Lrig2 Leucine-rich repeats and immunoglobulin-like domains protein 2, Mus musculus

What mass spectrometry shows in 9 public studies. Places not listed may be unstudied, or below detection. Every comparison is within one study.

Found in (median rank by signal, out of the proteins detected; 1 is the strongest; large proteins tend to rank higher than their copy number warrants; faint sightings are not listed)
* primary neurons [no. 2100 of 9200 (1 study)]
* MIN6 cells [no. 3300 of 8300 (1 study)]
* NIH-3T3 cells [no. 3500 of 5700 (1 study)]
* hippocampal neurons [no. 5000 of 8000 (1 study)]

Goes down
* Myc knockout vs control [splenic follicular B cells from mice, sorted and activated in culture with anti-IgM and IL-4 for 24 h]: 5.8-fold (n=3)
* smooth muscle Srf knockout vs Cre-negative control [whole aorta of Srf-floxed mice treated with tamoxifen]: 3.5-fold (n=6)
* Tmed6 knockdown vs control [mouse MIN6 pancreatic beta-cells]: 1.7-fold (n=4)

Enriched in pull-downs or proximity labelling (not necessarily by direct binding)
* APEX2-CDK3 proximity labeling vs control AAV [biotin-phenol proximity-labeled streptavidin pull-downs from AAV-infected primary mouse cortical neurons]: quantified only in APEX2-CDK3 (n=3)
* TMEM192-3xHA anti-HA LysoIP vs untagged background, cells without human APOE [anti-HA lysosome immunoprecipitates from mouse Neuro-2a neuroblastoma cells]: 24-fold (n=3)
* TMEM192-3xHA anti-HA LysoIP vs untagged background, cells expressing human APOE4 [anti-HA lysosome immunoprecipitates from mouse Neuro-2a neuroblastoma cells]: 6.8-fold (n=3)

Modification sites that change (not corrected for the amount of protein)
* Y911 phosphotyrosine (Q52KR2): Fgfr2 lacking exon 18 vs full-length Fgfr2 [mouse NMuMG mammary epithelial cells stably expressing the indicated construct]: 1.9-fold lower (n=3)